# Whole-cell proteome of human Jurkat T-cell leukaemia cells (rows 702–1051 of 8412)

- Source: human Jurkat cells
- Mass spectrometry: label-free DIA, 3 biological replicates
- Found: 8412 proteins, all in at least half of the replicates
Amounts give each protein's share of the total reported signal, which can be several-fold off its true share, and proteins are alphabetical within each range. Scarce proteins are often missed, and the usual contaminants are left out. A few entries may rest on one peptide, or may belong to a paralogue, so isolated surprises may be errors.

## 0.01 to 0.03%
- A0A1W2PNV4 – Actin-related protein 2/3 complex subunit 1A
- ACAT1 – Acetyl-CoA acetyltransferase, mitochondrial [P24752]
- ACIN1 – Apoptotic chromatin condensation inducer in the nucleus [Q9UKV3]
- ACO2 – Aconitate hydratase, mitochondrial [Q99798]
- ACTL6A – Actin-like protein 6A [O96019]
- ACTR1A – Alpha-centractin [P61163]
- ADI1 – Acireductone dioxygenase [Q9BV57]
- ADSS2 – Adenylosuccinate synthetase isozyme 2 [P30520]
- AGPS – Alkyldihydroxyacetonephosphate synthase, peroxisomal [O00116]
- AIFM1 – Apoptosis-inducing factor 1, mitochondrial [O95831]
- AIMP1 – Aminoacyl tRNA synthase complex-interacting multifunctional protein 1 [Q12904]
- AKR1B1 – Aldo-keto reductase family 1 member B1 [P15121]
- ALDH18A1 – Delta-1-pyrroline-5-carboxylate synthase [P54886]
- ALDH4A1 – Delta-1-pyrroline-5-carboxylate dehydrogenase, mitochondrial [P30038]
- ANXA1 – Annexin A1 [P04083]
- ANXA11 – Annexin A11 [P50995]
- ANXA5 – Annexin A5 [P08758]
- ANXA7 – Annexin A7 [P20073]
- AP2A2 – AP-2 complex subunit alpha-2 [O94973]
- AP2B1 – AP-2 complex subunit beta [P63010]
- APEH – Acylamino-acid-releasing enzyme [P13798]
- ARCN1 – Coatomer subunit delta [P48444]
- ARF4 – ADP-ribosylation factor 4 [P18085]
- ARFIP1 – Arfaptin-1 [P53367]
- ARHGEF2 – Rho guanine nucleotide exchange factor 2 [Q92974]
- ARIH1 – E3 ubiquitin-protein ligase ARIH1 [Q9Y4X5]
- ARPC1B – Actin-related protein 2/3 complex subunit 1B [O15143]
- ARPC2 – Actin-related protein 2/3 complex subunit 2 [O15144]
- ARPP19 – cAMP-regulated phosphoprotein 19 [P56211]
- ASNS – Asparagine synthetase [glutamine-hydrolyzing] [P08243]
- ATAD3A – ATPase family AAA domain-containing protein 3A [Q9NVI7]
- ATP5ME – ATP synthase F(0) complex subunit e, mitochondrial [P56385]
- ATP5MF-PTCD1 – ATP5MF-PTCD1 readthrough [G3V325]
- ATP5MG – ATP synthase F(0) complex subunit g, mitochondrial [O75964]
- ATP5PO – ATP synthase peripheral stalk subunit OSCP, mitochondrial [P48047]
- ATP6V1A – V-type proton ATPase catalytic subunit A [P38606]
- B2M – Beta-2-microglobulin [P61769]
- BAZ1B – Tyrosine-protein kinase BAZ1B [Q9UIG0]
- BBS9 – Protein PTHB1 [Q3SYG4]
- BCAT1 – Branched-chain-amino-acid aminotransferase, cytosolic [P54687]
- BCL11B – B-cell lymphoma/leukemia 11B [Q9C0K0]
- BLVRA – Biliverdin reductase A [P53004]
- BPNT1 – 3'(2'),5'-bisphosphate nucleotidase 1 [O95861]
- BRAT1 – Integrator complex assembly factor BRAT1 [Q6PJG6]
- BRIX1 – Ribosome biogenesis protein BRX1 homolog [Q8TDN6]
- BTF3L4 – Transcription factor BTF3 homolog 4 [Q96K17]
- BUB1 – Mitotic checkpoint serine/threonine-protein kinase BUB1 [O43683]
- BZW2 – eIF5-mimic protein 1 [Q9Y6E2]
- CAD – Multifunctional protein CAD [P27708]
- CALU – Calumenin [O43852]
- CAP1 – Adenylyl cyclase-associated protein 1 [Q01518]
- CARS1 – Cysteine--tRNA ligase, cytoplasmic [P49589]
- CCAR2 – Cell cycle and apoptosis regulator protein 2 [Q8N163]
- CCT6B – T-complex protein 1 subunit zeta-2 [Q92526]
- CD99 – CD99 antigen [P14209]
- CDC37 – Hsp90 co-chaperone Cdc37 [Q16543]
- CDK11B – Cyclin-dependent kinase 11B [P21127]
- CDV3 – Protein CDV3 homolog [Q9UKY7]
- CHCHD3 – MICOS complex subunit MIC19 [Q9NX63]
- CHMP4B – Charged multivesicular body protein 4b [Q9H444]
- CKAP5 – Cytoskeleton-associated protein 5 [Q14008]
- CLINT1 – Clathrin interactor 1 [Q14677]
- CLTA – Clathrin light chain A [P09496]
- CNOT1 – CCR4-NOT transcription complex subunit 1 [A5YKK6]
- COPA – Coatomer subunit alpha [P53621]
- COPB2 – Coatomer subunit beta' [P35606]
- COPG1 – Coatomer subunit gamma-1 [Q9Y678]
- CORO7 – Coronin-7 [P57737]
- COX5B – Cytochrome c oxidase subunit 5B, mitochondrial [P10606]
- COX6C – Cytochrome c oxidase subunit 6C [P09669]
- CS – Citrate synthase, mitochondrial [O75390]
- CSNK2A1 – Casein kinase II subunit alpha [P68400]
- CUTA – Protein CutA [O60888]
- CYB5R3 – NADH-cytochrome b5 reductase 3 [P00387]
- CYRIB – CYFIP-related Rac1 interactor B [Q9NUQ9]
- DAD1 – Dolichyl-diphosphooligosaccharide--protein glycosyltransferase subunit DAD1 [P61803]
- DCK – Deoxycytidine kinase [P27707]
- DCTN2 – Dynactin subunit 2 [Q13561]
- DDB1 – DNA damage-binding protein 1 [Q16531]
- DDX42 – ATP-dependent RNA helicase DDX42 [Q86XP3]
- DDX46 – Probable ATP-dependent RNA helicase DDX46 [Q7L014]
- DMAP1 – DNA methyltransferase 1-associated protein 1 [Q9NPF5]
- DNAJA2 – DnaJ homolog subfamily A member 2 [O60884]
- DNAJC7 – DnaJ homolog subfamily C member 7 [Q99615]
- DNAJC8 – DnaJ homolog subfamily C member 8 [O75937]
- DNM2 – Dynamin-2 [P50570]
- DPM1 – Dolichol-phosphate mannosyltransferase subunit 1 [O60762]
- DPP3 – Dipeptidyl peptidase 3 [Q9NY33]
- DRG1 – Developmentally-regulated GTP-binding protein 1 [Q9Y295]
- EBNA1BP2 – Probable rRNA-processing protein EBP2 [Q99848]
- ECH1 – Delta(3,5)-Delta(2,4)-dienoyl-CoA isomerase, mitochondrial [Q13011]
- EDC3 – Enhancer of mRNA-decapping protein 3 [Q96F86]
- EDC4 – Enhancer of mRNA-decapping protein 4 [Q6P2E9]
- EEF1A2 – Elongation factor 1-alpha 2 [Q05639]
- EEF1E1 – Eukaryotic translation elongation factor 1 epsilon-1 [O43324]
- EIF2A – Eukaryotic translation initiation factor 2A [Q9BY44]
- EIF3H – Eukaryotic translation initiation factor 3 subunit H [O15372]
- EIF3I – Eukaryotic translation initiation factor 3 subunit I [Q13347]
- EIF3M – Eukaryotic translation initiation factor 3 subunit M [Q7L2H7]
- EIF4E – Eukaryotic translation initiation factor 4E [P06730]
- EIF4G1 – Eukaryotic translation initiation factor 4 gamma 1 [Q04637]
- EIF5 – Eukaryotic translation initiation factor 5 [P55010]
- EIF5B – Eukaryotic translation initiation factor 5B [O60841]
- EIF6 – Eukaryotic translation initiation factor 6 [P56537]
- ELOC – Elongin-C [Q15369]
- ELOVL5 – Very long chain fatty acid elongase 5 [Q9NYP7]
- EMC1 – ER membrane protein complex subunit 1 [Q8N766]
- EMG1 – Ribosomal RNA small subunit methyltransferase NEP1 [Q92979]
- ENO2 – Gamma-enolase [P09104]
- ENSA – Alpha-endosulfine [O43768]
- EPRS1 – Bifunctional glutamate/proline--tRNA ligase [P07814]
- ERH – Enhancer of rudimentary homolog [P84090]
- ESYT2 – Extended synaptotagmin-2 [H7BXI1]
- FAM162A – Protein FAM162A [Q96A26]
- FKBP3 – Peptidyl-prolyl cis-trans isomerase FKBP3 [Q00688]
- FNBP1 – Formin-binding protein 1 [Q96RU3]
- FUBP3 – Far upstream element-binding protein 3 [Q96I24]
- GALNT2 – Polypeptide N-acetylgalactosaminyltransferase 2 [Q10471]
- GAR1 – H/ACA ribonucleoprotein complex subunit 1 [Q9NY12]
- GATAD2A – Transcriptional repressor p66-alpha [Q86YP4]
- GCN1 – Stalled ribosome sensor GCN1 [Q92616]
- GFPT1 – Glutamine--fructose-6-phosphate aminotransferase [isomerizing] 1 [Q06210]
- GMDS – GDP-mannose 4,6 dehydratase [O60547]
- GNAI2 – Guanine nucleotide-binding protein G(i) subunit alpha-2 [P04899]
- GNB1 – Guanine nucleotide-binding protein G(I)/G(S)/G(T) subunit beta-1 [P62873]
- GNB2 – Guanine nucleotide-binding protein G(I)/G(S)/G(T) subunit beta-2 [P62879]
- GNG5 – Guanine nucleotide-binding protein G(I)/G(S)/G(O) subunit gamma-5 [P63218]
- GOT1 – Aspartate aminotransferase, cytoplasmic [P17174]
- GRPEL1 – GrpE protein homolog 1, mitochondrial [Q9HAV7]
- GRSF1 – G-rich sequence factor 1 [Q12849]
- GTF2A1 – Transcription initiation factor IIA subunit 1 [P52655]
- GTF2I – General transcription factor II-I [P78347]
- HADHB – Trifunctional enzyme subunit beta, mitochondrial [P55084]
- HARS1 – Histidine--tRNA ligase, cytoplasmic [P12081]
- HARS2 – Histidine--tRNA ligase, mitochondrial [P49590]
- HAT1 – Histone acetyltransferase type B catalytic subunit [O14929]
- HCFC1 – Host cell factor 1 [P51610]
- HDAC2 – Histone deacetylase 2 [Q92769]
- HLA-A – HLA class I histocompatibility antigen, A alpha chain [P04439]
- HM13 – Signal peptide peptidase [Q8TCT9]
- HMGN1 – Non-histone chromosomal protein HMG-14 [P05114]
- HNRNPUL1 – Heterogeneous nuclear ribonucleoprotein U-like protein 1 [Q9BUJ2]
- HNRNPUL2 – Heterogeneous nuclear ribonucleoprotein U-like protein 2 [Q1KMD3]
- HP1BP3 – Heterochromatin protein 1-binding protein 3 [Q5SSJ5]
- HSD17B4 – Peroxisomal multifunctional enzyme type 2 [P51659]
- HSP90AB4P – Putative heat shock protein HSP 90-beta 4 [Q58FF6]
- HSPA14 – Heat shock 70 kDa protein 14 [Q0VDF9]
- HSPA1A/HSPA1B – Heat shock 70 kDa protein 1A [P0DMV8]
- HYPK – Huntingtin-interacting protein K [Q9NX55]
- IDH3A – Isocitrate dehydrogenase [NAD] subunit alpha, mitochondrial [P50213]
- IMPA1 – Inositol monophosphatase 1 [P29218]
- IQGAP1 – Ras GTPase-activating-like protein IQGAP1 [P46940]
- IQGAP2 – Ras GTPase-activating-like protein IQGAP2 [Q13576]
- ISOC1 – Isochorismatase domain-containing protein 1 [Q96CN7]
- ITGA4 – Integrin alpha-4 [P13612]
- JPT1 – Jupiter microtubule associated homolog 1 [Q9UK76]
- JPT2 – Jupiter microtubule associated homolog 2 [Q9H910]
- KIF5B – Kinesin-1 heavy chain [P33176]
- L3MBTL2 – Lethal(3)malignant brain tumor-like protein 2 [Q969R5]
- LAMP2 – Lysosome-associated membrane glycoprotein 2 [P13473]
- LANCL1 – Glutathione S-transferase LANCL1 [O43813]
- LAP3 – Cytosol aminopeptidase [P28838]
- LARS1 – Leucine--tRNA ligase, cytoplasmic [Q9P2J5]
- LBR – Delta(14)-sterol reductase LBR [Q14739]
- LETM1 – Mitochondrial proton/calcium exchanger protein [O95202]
- LIG1 – DNA ligase 1 [P18858]
- LMAN1 – Protein ERGIC-53 [P49257]
- LPXN – Leupaxin [O60711]
- LRPPRC – Leucine-rich PPR motif-containing protein, mitochondrial [P42704]
- LRRC47 – Leucine-rich repeat-containing protein 47 [Q8N1G4]
- LSM6 – U6 snRNA-associated Sm-like protein LSm6 [P62312]
- LSM7 – U6 snRNA-associated Sm-like protein LSm7 [Q9UK45]
- LSM8 – U6 snRNA-associated Sm-like protein LSm8 [O95777]
- LUC7L – Putative RNA-binding protein Luc7-like 1 [Q9NQ29]
- MANF – Mesencephalic astrocyte-derived neurotrophic factor [P55145]
- MAP2K1 – Dual specificity mitogen-activated protein kinase kinase 1 [Q02750]
- MAPK1 – Mitogen-activated protein kinase 1 [P28482]
- MAPRE1 – Microtubule-associated protein RP/EB family member 1 [Q15691]
- MARS1 – Methionine--tRNA ligase, cytoplasmic [P56192]
- MAT2B – Methionine adenosyltransferase 2 subunit beta [Q9NZL9]
- MBD3 – Methyl-CpG-binding domain protein 3 [O95983]
- MKI67 – Proliferation marker protein Ki-67 [P46013]
- MOB1B – MOB kinase activator 1B [Q7L9L4]
- MRTO4 – mRNA turnover protein 4 homolog [Q9UKD2]
- MSI2 – RNA-binding protein Musashi homolog 2 [Q96DH6]
- MYH10 – Myosin-10 [P35580]
- NAA15 – N-alpha-acetyltransferase 15, NatA auxiliary subunit [Q9BXJ9]
- NCAPH – Condensin complex subunit 2 [Q15003]
- NCBP1 – Nuclear cap-binding protein subunit 1 [Q09161]
- NDUFA4 – Cytochrome c oxidase subunit NDUFA4 [O00483]
- NELFA – Negative elongation factor A [Q9H3P2]
- NID1 – Nidogen-1 [P14543]
- NIT2 – Omega-amidase NIT2 [Q9NQR4]
- NLRP13 – NACHT, LRR and PYD domains-containing protein 13 [Q86W25]
- NMT1 – Glycylpeptide N-tetradecanoyltransferase 1 [P30419]
- NOP56 – Nucleolar protein 56 [O00567]
- NOP58 – Nucleolar protein 58 [Q9Y2X3]
- NRDC – Nardilysin [O43847]
- NSFL1C – NSFL1 cofactor p47 [Q9UNZ2]
- NSUN2 – RNA cytosine C(5)-methyltransferase NSUN2 [Q08J23]
- NTPCR – Cancer-related nucleoside-triphosphatase [Q9BSD7]
- NUDCD2 – NudC domain-containing protein 2 [Q8WVJ2]
- NUMA1 – Nuclear mitotic apparatus protein 1 [Q14980]
- OLA1 – Obg-like ATPase 1 [Q9NTK5]
- OSBP – Oxysterol-binding protein 1 [P22059]
- OSGEP – tRNA N6-adenosine threonylcarbamoyltransferase [Q9NPF4]
- OSTF1 – Osteoclast-stimulating factor 1 [Q92882]
- PABPC4 – Polyadenylate-binding protein 4 [Q13310]
- PAFAH1B2 – Platelet-activating factor acetylhydrolase IB subunit alpha2 [P68402]
- PAPSS1 – Bifunctional 3'-phosphoadenosine 5'-phosphosulfate synthase 1 [O43252]
- PARP1 – Poly [ADP-ribose] polymerase 1 [P09874]
- PCLAF – PCNA-associated factor [Q15004]
- PCNP – PEST proteolytic signal-containing nuclear protein [Q8WW12]
- PDAP1 – 28 kDa heat- and acid-stable phosphoprotein [Q13442]
- PDCD10 – Programmed cell death protein 10 [Q9BUL8]
- PDCD6IP – Programmed cell death 6-interacting protein [Q8WUM4]
- PDCL3 – Phosducin-like protein 3 [Q9H2J4]
- PFDN1 – Prefoldin subunit 1 [O60925]
- PFDN2 – Prefoldin subunit 2 [Q9UHV9]
- PFDN5 – Prefoldin subunit 5 [Q99471]
- PFDN6 – Prefoldin subunit 6 [O15212]
- PGRMC1 – Membrane-associated progesterone receptor component 1 [O00264]
- PHF5A – PHD finger-like domain-containing protein 5A [Q7RTV0]
- PITPNB – Phosphatidylinositol transfer protein beta isoform [P48739]
- PMPCB – Mitochondrial-processing peptidase subunit beta [O75439]
- PNN – Pinin [Q9H307]
- POLE – DNA polymerase epsilon catalytic subunit A [Q07864]
- PPA2 – Inorganic pyrophosphatase 2, mitochondrial [Q9H2U2]
- PPIAL4C – Peptidyl-prolyl cis-trans isomerase A-like 4C [A0A0B4J2A2]
- PPID – Peptidyl-prolyl cis-trans isomerase D [Q08752]
- PPIH – Peptidyl-prolyl cis-trans isomerase H [O43447]
- PPIL1 – Peptidyl-prolyl cis-trans isomerase-like 1 [Q9Y3C6]
- PPP1CB – Serine/threonine-protein phosphatase PP1-beta catalytic subunit [P62140]
- PPP1R7 – Protein phosphatase 1 regulatory subunit 7 [Q15435]
- PRPF8 – Pre-mRNA-processing-splicing factor 8 [Q6P2Q9]
- PRPS1 – Ribose-phosphate pyrophosphokinase 1 [P60891]
- PRPS2 – Ribose-phosphate pyrophosphokinase 2 [P11908]
- PRRC2C – Protein PRRC2C [Q9Y520]
- PSMB3 – Proteasome subunit beta type-3 [P49720]
- PSMB5 – Proteasome subunit beta type-5 [P28074]
- PSMC4 – 26S proteasome regulatory subunit 6B [P43686]
- PSMD1 – 26S proteasome non-ATPase regulatory subunit 1 [Q99460]
- PSMD8 – 26S proteasome non-ATPase regulatory subunit 8 [P48556]
- PSMD9 – 26S proteasome non-ATPase regulatory subunit 9 [O00233]
- PSMF1 – Proteasome inhibitor PI31 subunit [Q92530]
- PTPA – Serine/threonine-protein phosphatase 2A activator [Q15257]
- PTPN6 – Tyrosine-protein phosphatase non-receptor type 6 [P29350]
- PXK – PX domain-containing protein kinase-like protein [Q7Z7A4]
- PYCR2 – Pyrroline-5-carboxylate reductase 2 [Q96C36]
- PYGB – Glycogen phosphorylase, brain form [P11216]
- RAB10 – Ras-related protein Rab-10 [P61026]
- RAB14 – Ras-related protein Rab-14 [P61106]
- RAD23A – UV excision repair protein RAD23 homolog A [P54725]
- RAP1GDS1 – Rap1 GTPase-GDP dissociation stimulator 1 [P52306]
- RASAL3 – RAS protein activator like-3 [Q86YV0]
- RBM4 – RNA-binding protein 4 [Q9BWF3]
- RFC2 – Replication factor C subunit 2 [P35250]
- RFC4 – Replication factor C subunit 4 [P35249]
- RHOG – Rho-related GTP-binding protein RhoG [P84095]
- RMDN1 – Regulator of microtubule dynamics protein 1 [Q96DB5]
- RPL36AL – Ribosomal protein eL42-like [Q969Q0]
- RPRD1B – Regulation of nuclear pre-mRNA domain-containing protein 1B [Q9NQG5]
- RPS15 – Small ribosomal subunit protein uS19 [P62841]
- RPS29 – Small ribosomal subunit protein uS14 [P62273]
- RRM1 – Ribonucleoside-diphosphate reductase large subunit [P23921]
- RRM2 – Ribonucleoside-diphosphate reductase subunit M2 [P31350]
- SAE1 – SUMO-activating enzyme subunit 1 [Q9UBE0]
- SAP18 – Histone deacetylase complex subunit SAP18 [O00422]
- SAR1B – Small COPII coat GTPase SAR1B [Q9Y6B6]
- SATB1 – DNA-binding protein SATB1 [Q01826]
- SCCPDH – Saccharopine dehydrogenase-like oxidoreductase [Q8NBX0]
- SDHB – Succinate dehydrogenase [ubiquinone] iron-sulfur subunit, mitochondrial [P21912]
- SEC23A – Protein transport protein Sec23A [Q15436]
- SEC24A – Protein transport protein Sec24A [O95486]
- SEC24C – Protein transport protein Sec24C [P53992]
- SEC61G – Protein transport protein Sec61 subunit gamma [P60059]
- SEPTIN6 – Septin-6 [Q14141]
- SF3A3 – Splicing factor 3A subunit 3 [Q12874]
- SGTA – Small glutamine-rich tetratricopeptide repeat-containing protein alpha [O43765]
- SH3BGRL3 – SH3 domain-binding glutamic acid-rich-like protein 3 [Q9H299]
- SIT1 – Signaling threshold-regulating transmembrane adapter 1 [Q9Y3P8]
- SLC1A5 – Neutral amino acid transporter B(0) [Q15758]
- SLC25A31 – ADP/ATP translocase 4 [Q9H0C2]
- SMARCA5 – SWI/SNF-related matrix-associated actin-dependent regulator of chromatin subfamily A member 5 [O60264]
- SMC4 – Structural maintenance of chromosomes protein 4 [Q9NTJ3]
- SMU1 – WD40 repeat-containing protein SMU1 [Q2TAY7]
- SNAP23 – Synaptosomal-associated protein 23 [O00161]
- SNRNP40 – U5 small nuclear ribonucleoprotein 40 kDa protein [Q96DI7]
- SNRPB2 – U2 small nuclear ribonucleoprotein B'' [P08579]
- SNRPC – U1 small nuclear ribonucleoprotein C [P09234]
- SNRPE – Small nuclear ribonucleoprotein E [P62304]
- SNRPF – Small nuclear ribonucleoprotein F [P62306]
- SORD – Sorbitol dehydrogenase [Q00796]
- SRI – Sorcin [P30626]
- SSBP1 – Single-stranded DNA-binding protein, mitochondrial [Q04837]
- SSR4 – Translocon-associated protein subunit delta [P51571]
- STIM1 – Stromal interaction molecule 1 [Q13586]
- STRAP – Serine-threonine kinase receptor-associated protein [Q9Y3F4]
- STT3A – Dolichyl-diphosphooligosaccharide--protein glycosyltransferase subunit STT3A [P46977]
- STT3B – Dolichyl-diphosphooligosaccharide--protein glycosyltransferase subunit STT3B [Q8TCJ2]
- SUCLG1 – Succinate--CoA ligase [ADP/GDP-forming] subunit alpha, mitochondrial [P53597]
- SUMO2 – Small ubiquitin-related modifier 2 [P61956]
- SYPL1 – Synaptophysin-like protein 1 [Q16563]
- TARDBP – TAR DNA-binding protein 43 [Q13148]
- TCOF1 – Treacle protein [Q13428]
- TECR – Very-long-chain enoyl-CoA reductase [Q9NZ01]
- TFIP11 – Tuftelin-interacting protein 11 [Q9UBB9]
- THOC2 – THO complex subunit 2 [Q8NI27]
- TIA1 – Cytotoxic granule associated RNA binding protein TIA1 [P31483]
- TIAL1 – Nucleolysin TIAR [Q01085]
- TIPIN – TIMELESS-interacting protein [Q9BVW5]
- TMED9 – Transmembrane emp24 domain-containing protein 9 [Q9BVK6]
- TOMM40 – Mitochondrial import receptor subunit TOM40 homolog [O96008]
- TP53I3 – Quinone oxidoreductase PIG3 [Q53FA7]
- TRAP1 – Heat shock protein 75 kDa, mitochondrial [Q12931]
- TRMT112 – Multifunctional methyltransferase subunit TRM112-like protein [Q9UI30]
- TUBA1C – Tubulin alpha-1C chain [Q9BQE3]
- TUBA3C/TUBA3D – Tubulin alpha-3C chain [P0DPH7]
- TUBA8 – Tubulin alpha-8 chain [Q9NY65]
- TUBB8 – Tubulin beta-8 chain [Q3ZCM7]
- TWF2 – Twinfilin-2 [Q6IBS0]
- TXNDC12 – Thioredoxin domain-containing protein 12 [O95881]
- TXNDC5 – Thioredoxin domain-containing protein 5 [Q8NBS9]
- TXNL1 – Thioredoxin-like protein 1 [O43396]
- TXNRD1 – Thioredoxin reductase 1, cytoplasmic [Q16881]
- U2SURP – U2 snRNP-associated SURP motif-containing protein [O15042]
- UBA2 – SUMO-activating enzyme subunit 2 [Q9UBT2]
- UBE2V2 – Ubiquitin-conjugating enzyme E2 variant 2 [Q15819]
- UBTF – Nucleolar transcription factor 1 [P17480]
- UCHL5 – Ubiquitin carboxyl-terminal hydrolase isozyme L5 [Q9Y5K5]
- UGGT1 – UDP-glucose:glycoprotein glucosyltransferase 1 [Q9NYU2]
- UPF1 – Regulator of nonsense transcripts 1 [Q92900]
- UQCRC1 – Cytochrome b-c1 complex subunit 1, mitochondrial [P31930]
- UQCRC2 – Cytochrome b-c1 complex subunit 2, mitochondrial [P22695]
- UQCRFS1 – Cytochrome b-c1 complex subunit Rieske, mitochondrial [P47985]
- USP7 – Ubiquitin carboxyl-terminal hydrolase 7 [Q93009]
- VBP1 – Prefoldin subunit 3 [P61758]
- VPS18 – Vacuolar protein sorting-associated protein 18 homolog [Q9P253]
- VPS29 – Vacuolar protein sorting-associated protein 29 [Q9UBQ0]
- VRK1 – Serine/threonine-protein kinase VRK1 [Q99986]
- WARS1 – Tryptophan--tRNA ligase, cytoplasmic [P23381]
- WDR12 – Ribosome biogenesis protein WDR12 [Q9GZL7]
- WDR77 – Methylosome protein WDR77 [Q9BQA1]
- XPO1 – Exportin-1 [O14980]
- XRN2 – 5'-3' exoribonuclease 2 [Q9H0D6]
- YWHAH – 14-3-3 protein eta [Q04917]
- ZAP70 – Tyrosine-protein kinase ZAP-70 [P43403]
- ZC3HAV1 – Zinc finger CCCH-type antiviral protein 1 [C9J6P4]
- ZNF140 – Zinc finger protein 140 [P52738]
- ZNF326 – DBIRD complex subunit ZNF326 [Q5BKZ1]